hsp104 – Heat shock protein 104 in Schizosaccharomyces pombe

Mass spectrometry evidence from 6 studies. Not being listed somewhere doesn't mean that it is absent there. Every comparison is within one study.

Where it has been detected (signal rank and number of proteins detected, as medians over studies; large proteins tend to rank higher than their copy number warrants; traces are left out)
- cultured cells [#300 of 1800 (4 studies, 110 to 390)]

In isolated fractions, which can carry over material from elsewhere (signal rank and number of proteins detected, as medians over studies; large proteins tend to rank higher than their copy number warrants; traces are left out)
- cultured cells, culture medium [#190 of 2800 (1 study)]

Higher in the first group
- phosphate-free medium for 4 h vs before starvation — Schizosaccharomyces pombe whole-cell lysates — 2.6x
- phosphate-free medium for 8 h vs before starvation — Schizosaccharomyces pombe whole-cell lysates — 3.2x
- phosphate-free medium for 12 h vs before starvation — Schizosaccharomyces pombe whole-cell lysates — 3.1x
- phosphate-free medium for 24 h vs before starvation — Schizosaccharomyces pombe whole-cell lysates — 3x
- phosphate starvation for 12 h vs phosphate-replete medium — culture medium of Schizosaccharomyces pombe cells grown in defined synthetic medium for 12 h — 2.3x (n=3)